## PA14_58720 (Pilus assembly protein) in Pseudomonas aeruginosa

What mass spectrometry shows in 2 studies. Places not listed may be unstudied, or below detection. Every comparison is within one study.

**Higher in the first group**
- Pseudomonas aeruginosa UCBPP-PA14 cells in MOPS minimal medium | nutrient-replete growth vs 48 h nitrogen starvation | 4.4-fold (n=4)

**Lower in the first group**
- Pseudomonas aeruginosa UCBPP-PA14 cells in MOPS minimal medium | 24 h carbon starvation (after nitrogen starvation) vs 48 h nitrogen starvation | 1.9-fold (n=4)
- Pseudomonas aeruginosa PA14 liquid cultures | 6 h vs 1 h of growth | 1.5-fold (n=4)
- Pseudomonas aeruginosa PA14 liquid cultures | 10 h vs 1 h of growth | 1.7-fold (n=4)